== Drosophila melanogaster SmydA-2 (SET and MYND domain containing, arthropod-specific, member 2) ==

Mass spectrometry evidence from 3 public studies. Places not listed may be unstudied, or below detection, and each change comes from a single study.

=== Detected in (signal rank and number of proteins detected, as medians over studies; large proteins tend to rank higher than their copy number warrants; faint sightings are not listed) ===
- flight muscle [#1000 of 2200 (1 study)]

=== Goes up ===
- whole third instar Drosophila melanogaster larvae | heterozygous atg2 mutation vs mtDNA mutator alone | quantified only in mutator + atg2 (n=4)

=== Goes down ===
- indirect flight muscles of adult Drosophila melanogaster | salm knockdown vs wild type | 7.1× (n=2)

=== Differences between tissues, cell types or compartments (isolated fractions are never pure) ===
- Drosophila melanogaster | jump muscle vs flight muscle | 9.5× lower (n=2)